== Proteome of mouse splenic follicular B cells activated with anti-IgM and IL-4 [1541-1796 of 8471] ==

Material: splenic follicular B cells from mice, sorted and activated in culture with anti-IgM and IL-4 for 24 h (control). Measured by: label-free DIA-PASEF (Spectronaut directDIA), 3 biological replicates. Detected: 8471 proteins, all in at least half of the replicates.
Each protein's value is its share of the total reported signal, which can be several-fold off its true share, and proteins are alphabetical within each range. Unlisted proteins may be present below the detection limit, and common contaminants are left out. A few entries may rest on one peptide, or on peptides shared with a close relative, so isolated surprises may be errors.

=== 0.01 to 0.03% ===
gene_name,name
Abhd12,Lysophosphatidylserine lipase ABHD12
Abi1,Abl interactor 1
Acyp1,Acylphosphatase-1
Afg2a,ATPase family gene 2 protein homolog A
Agk,"Acylglycerol kinase, mitochondrial"
Anapc5,Anaphase-promoting complex subunit 5
Ankrd13a,Ankyrin repeat domain-containing protein 13A
Arhgap30,Rho GTPase-activating protein 30
Arl1,ADP-ribosylation factor-like protein 1
Arl6ip5,PRA1 family protein 3
Armt1,Damage-control phosphatase ARMT1
As3mt,Arsenite methyltransferase
Atad2b,"E9ATPase family, AAA domain containing 2B"
Atox1,Copper transport protein ATOX1
Atp2a2,Sarcoplasmic/endoplasmic reticulum calcium ATPase 2
Atp5f1d,"ATP synthase F(1) complex subunit delta, mitochondrial"
Atp6v0c,V-type proton ATPase 16 kDa proteolipid subunit c
Atp6v1c1,V-type proton ATPase subunit C 1
Atp6v1e1,V-type proton ATPase subunit E 1
Atp6v1h,V-type proton ATPase subunit H
Bag6,Large proline-rich protein BAG6
Baz1a,Bromodomain adjacent to zinc finger domain protein 1A
Bcap31,B-cell receptor-associated protein 31
Bms1,"Q6BMS1 homolog, ribosome assembly protein (Yeast)"
Bptf,E9Q6Bromodomain PHD finger transcription factor
Btf3l4,Transcription factor BTF3 homolog 4
Bysl,Bystin
Calu,Calumenin
Carm1,Histone-arginine methyltransferase CARM1
Cast,Calpastatin
Cbl,E3 ubiquitin-protein ligase CBL
Ccdc22,Coiled-coil domain-containing protein 22
Cdk2,Cyclin-dependent kinase 2
Cdkn2aip,CDKN2A-interacting protein
Cherp,Calcium homeostasis endoplasmic reticulum protein
Chmp4b,Charged multivesicular body protein 4b
Chtop,Chromatin target of PRMT1 protein
Cnot2,CCR4-NOT transcription complex subunit 2
Cops5,COP9 signalosome complex subunit 5
Coro2a,Coronin-2A
Cr1l,Complement component receptor 1-like protein
Crebbp,Histone lysine acetyltransferase CREBBP
Crlf3,Cytokine receptor-like factor 3
Csnk1a1,Casein kinase I isoform alpha
Cyp4f3,Cytochrome P450 4F3
Ddx41,Probable ATP-dependent RNA helicase DDX41
Ddx54,ATP-dependent RNA helicase DDX54
Ddx56,Probable ATP-dependent RNA helicase DDX56
Dhx29,ATP-dependent RNA helicase DHX29
Dhx36,ATP-dependent DNA/RNA helicase DHX36
Dhx37,Q6DEAH (Asp-Glu-Ala-His) box polypeptide 37
Dido1,Death-inducer obliterator 1
Dnajc11,DnaJ homolog subfamily C member 11
Dnttip2,Deoxynucleotidyltransferase terminal-interacting protein 2
Dpf2,Zinc finger protein ubi-d4
Dpy30,Protein dpy-30 homolog
Dus3l,tRNA-dihydrouridine(47) synthase [NAD(P)(+)]-like
Ebp,"3-beta-hydroxysteroid-Delta(8),Delta(7)-isomerase"
Eef1e1,Eukaryotic translation elongation factor 1 epsilon-1
Efl1,Elongation factor-like GTPase 1
Ehd4,EH domain-containing protein 4
Eif2b3,"B1Eukaryotic translation initiation factor 2B, subunit 3"
Eif3j1,Eukaryotic translation initiation factor 3 subunit J-A
Eif4g3,Eukaryotic translation initiation factor 4 gamma 3
Elf1,ETS-related transcription factor Elf-1
Elob,Elongin-B
Eloc,Elongin-C
Elp2,Elongator complex protein 2
Emd,Emerin
Eml2,Echinoderm microtubule-associated protein-like 2
Eps15,Epidermal growth factor receptor substrate 15
Erbin,Erbin
Exosc8,Exosome complex component RRP43
Fam98b,Protein FAM98B
Far1,Fatty acyl-CoA reductase 1
Fen1,Flap endonuclease 1
Fkbp5,Peptidyl-prolyl cis-trans isomerase FKBP5
Fto,Alpha-ketoglutarate-dependent dioxygenase FTO
Gabpa,GA-binding protein alpha chain
Galk2,N-acetylgalactosamine kinase
Gfm1,"Elongation factor G, mitochondrial"
Gmfb,Glia maturation factor beta
Gnai3,Guanine nucleotide-binding protein G(i) subunit alpha-3
Gnl2,Nucleolar GTP-binding protein 2
Gnpat,Dihydroxyacetone phosphate acyltransferase
Gnpda1,Glucosamine-6-phosphate deaminase 1
Gnpnat1,Glucosamine 6-phosphate N-acetyltransferase
Golgb1,"E9Golgi autoantigen, golgin subfamily b, macrogolgin 1"
Gpx4,Phospholipid hydroperoxide glutathione peroxidase GPX4
Grhpr,Glyoxylate reductase/hydroxypyruvate reductase
Grwd1,Glutamate-rich WD repeat-containing protein 1
Gspt2,Eukaryotic peptide chain release factor GTP-binding subunit ERF3B
H2-T23,"H-2 class I histocompatibility antigen, D-37 alpha chain"
Haao,"3-hydroxyanthranilate 3,4-dioxygenase"
Hdac2,Histone deacetylase 2
Hk2,Hexokinase-2
Hvcn1,Voltage-gated hydrogen channel 1
Ifi203,Interferon-activable protein 203
Ikbkb,Inhibitor of nuclear factor kappa-B kinase subunit beta
Ints10,Integrator complex subunit 10
Ints2,Integrator complex subunit 2
Ints4,Integrator complex subunit 4
Ints9,Integrator complex subunit 9
Irf4,Interferon regulatory factor 4
Irf5,Interferon regulatory factor 5
Itpa,Inosine triphosphate pyrophosphatase
Itpr1,"Inositol 1,4,5-trisphosphate-gated calcium channel ITPR1"
Jpt1,Jupiter microtubule associated homolog 1
Kdm1a,Lysine-specific histone demethylase 1A
Lamp1,Lysosome-associated membrane glycoprotein 1
Lrch1,Leucine-rich repeat and calponin homology domain-containing protein 1
Malt1,Mucosa-associated lymphoid tissue lymphoma translocation protein 1 homolog
Map2k4,Dual specificity mitogen-activated protein kinase kinase 4
Mdp1,Magnesium-dependent phosphatase 1
Metap1,Methionine aminopeptidase 1
Mob1a,MOB kinase activator 1A
Mon2,Protein MON2 homolog
Mtdh,Protein LYRIC
Myo5a,Unconventional myosin-Va
Naa16,"N-alpha-acetyltransferase 16, NatA auxiliary subunit"
Nceh1,Neutral cholesterol ester hydrolase 1
Ncoa5,Nuclear receptor coactivator 5
Ndufa13,NADH dehydrogenase [ubiquinone] 1 alpha subcomplex subunit 13
Ndufb9,NADH dehydrogenase [ubiquinone] 1 beta subcomplex subunit 9
Nelfb,Negative elongation factor B
Nfatc1,"Nuclear factor of activated T-cells, cytoplasmic 1"
Nfyc,Nuclear transcription factor Y subunit gamma
Nherf1,Na(+)/H(+) exchange regulatory cofactor NHE-RF1
Nol11,Nucleolar protein 11
Nop9,Nucleolar protein 9
Npepl1,Probable aminopeptidase NPEPL1
Nras,GTPase NRas
Nudt5,ADP-sugar pyrophosphatase
Nup107,Nuclear pore complex protein Nup107
Nvl,Nuclear valosin-containing protein-like
Osbp,Oxysterol-binding protein 1
Oxsr1,Serine/threonine-protein kinase OSR1
Paf1,RNA polymerase II-associated factor 1 homolog
Pak1ip1,p21-activated protein kinase-interacting protein 1
Parn,Poly(A)-specific ribonuclease PARN
Parp9,Protein mono-ADP-ribosyltransferase PARP9
Pbdc1,Protein PBDC1
Pbrm1,Protein polybromo-1
Pccb,"Propionyl-CoA carboxylase beta chain, mitochondrial"
Pcid2,PCI domain-containing protein 2
Pdcd5,Programmed cell death protein 5
Pde12,"2',5'-phosphodiesterase 12"
Pfdn6,Prefoldin subunit 6
Pgp,Glycerol-3-phosphate phosphatase
Phip,PH-interacting protein
Picalm,Phosphatidylinositol-binding clathrin assembly protein
Pigs,GPI-anchor transamidase component PIGS
Pik3cd,"Phosphatidylinositol 4,5-bisphosphate 3-kinase catalytic subunit delta isoform"
Pitpnb,Phosphatidylinositol transfer protein beta isoform
Pmm2,Phosphomannomutase 2
Pnn,Pinin
Pnpt1,"Polyribonucleotide nucleotidyltransferase 1, mitochondrial"
Polr1a,DNA-directed RNA polymerase I subunit RPA1
Ppie,Peptidyl-prolyl cis-trans isomerase E
Ppil1,Peptidyl-prolyl cis-trans isomerase-like 1
Ppp1cb,Serine/threonine-protein phosphatase PP1-beta catalytic subunit
Ppp1r12a,Protein phosphatase 1 regulatory subunit 12A
Ppp1r18,Phostensin
Ppp4r2,Serine/threonine-protein phosphatase 4 regulatory subunit 2
Ppp6r3,Serine/threonine-protein phosphatase 6 regulatory subunit 3
Ppwd1,Peptidylprolyl isomerase domain and WD repeat-containing protein 1
Prkdc,DNA-dependent protein kinase catalytic subunit
Prrc2a,Protein PRRC2A
Psmg1,Proteasome assembly chaperone 1
Ptgr2,Prostaglandin reductase 2
Ptpn2,Tyrosine-protein phosphatase non-receptor type 2
Ptprj,Receptor-type tyrosine-protein phosphatase eta
Pus7,Pseudouridylate synthase 7 homolog
Pwp1,Periodic tryptophan protein 1 homolog
Pwp2,Periodic tryptophan protein 2 homolog
Pycard,Apoptosis-associated speck-like protein containing a CARD
Pygm,"Glycogen phosphorylase, muscle form"
Qki,KH domain-containing RNA-binding protein QKI
Qrich1,Transcriptional regulator QRICH1
Rab3gap1,Rab3 GTPase-activating protein catalytic subunit
Rabep2,Rab GTPase-binding effector protein 2
Rbbp5,Retinoblastoma-binding protein 5
Rbm10,RNA-binding protein 10
Rbm15,RNA-binding protein 15
Rbm22,Pre-mRNA-splicing factor RBM22
Rfc2,Replication factor C subunit 2
Rfc5,Replication factor C subunit 5
Ripor2,Rho family-interacting cell polarization regulator 2
Rpl34,Large ribosomal subunit protein eL34
Rprd2,Regulation of nuclear pre-mRNA domain-containing protein 2
Rps20,Small ribosomal subunit protein uS10
Rps24,Small ribosomal subunit protein eS24
Rrm1,Ribonucleoside-diphosphate reductase large subunit
Rrp9,U3 small nucleolar RNA-interacting protein 2
Sar1b,Small COPII coat GTPase SAR1B
Sbf1,Myotubularin-related protein 5
Sbno1,Protein strawberry notch homolog 1
Sdad1,Protein SDA1 homolog
Sec11a,Signal peptidase complex catalytic subunit SEC11A
Sf3b6,Splicing factor 3B subunit 6
Sgta,Small glutamine-rich tetratricopeptide repeat-containing protein alpha
Skic8,Superkiller complex protein 8
Smarcc1,SWI/SNF complex subunit SMARCC1
Snx27,Sorting nexin-27
Snx29,Sorting nexin-29
Snx6,Sorting nexin-6
Srpra,Signal recognition particle receptor subunit alpha
Srsf11,Q3Serine and arginine-rich splicing factor 11
Ssu72,RNA polymerase II subunit A C-terminal domain phosphatase SSU72
Strbp,Spermatid perinuclear RNA-binding protein
Stx7,Syntaxin-7
Syngr2,Synaptogyrin-2
Tbc1d10c,Carabin
Tbc1d15,TBC1 domain family member 15
Tbc1d5,TBC1 domain family member 5
Tbcd,Tubulin-specific chaperone D
Thoc6,THO complex subunit 6 homolog
Timm8a1,Mitochondrial import inner membrane translocase subunit Tim8 A
Tlr9,Toll-like receptor 9
Tmed8,Protein TMED8
Tmed9,Transmembrane emp24 domain-containing protein 9
Tmem43,Transmembrane protein 43
Tnfaip8l2,Tumor necrosis factor alpha-induced protein 8-like protein 2
Tnpo3,Transportin-3
Toe1,Target of EGR1 protein 1
Tom1,Target of Myb1 membrane trafficking protein
Traf5,TNF receptor-associated factor 5
Trappc8,A0A286Trafficking protein particle complex 8
Trim25,E3 ubiquitin/ISG15 ligase TRIM25
Trmt6,tRNA (adenine(58)-N(1))-methyltransferase non-catalytic subunit TRM6
Ttll12,Tubulin--tyrosine ligase-like protein 12
Tubal3,Tubulin alpha chain-like 3
Tubb4a,Tubulin beta-4A chain
Tut4,Terminal uridylyltransferase 4
Tut7,Terminal uridylyltransferase 7
Ube2k,Ubiquitin-conjugating enzyme E2 K
Ube4b,Ubiquitin conjugation factor E4 B
Uchl5,Ubiquitin carboxyl-terminal hydrolase isozyme L5
Utp14a,U3 small nucleolar RNA-associated protein 14 homolog A
Utp18,U3 small nucleolar RNA-associated protein 18 homolog
Utrn,E9Q6Utrophin
Vav3,Guanine nucleotide exchange factor VAV3
Vps36,Vacuolar protein-sorting-associated protein 36
Vrk3,Serine/threonine-protein kinase VRK3
Vwa8,von Willebrand factor A domain-containing protein 8
Wasf2,Actin-binding protein WASF2
Washc4,WASH complex subunit 4
Wdr18,WD repeat-containing protein 18
Wdr44,WD repeat-containing protein 44
Wdr6,tRNA (34-2'-O)-methyltransferase regulator WDR6
Wdr82,WD repeat-containing protein 82
Ybx3,Y-box-binding protein 3
Zc3h11a,Zinc finger CCCH domain-containing protein 11A
Zcchc8,Zinc finger CCHC domain-containing protein 8
Zfyve26,Zinc finger FYVE domain-containing protein 26
Znf638,Zinc finger protein 638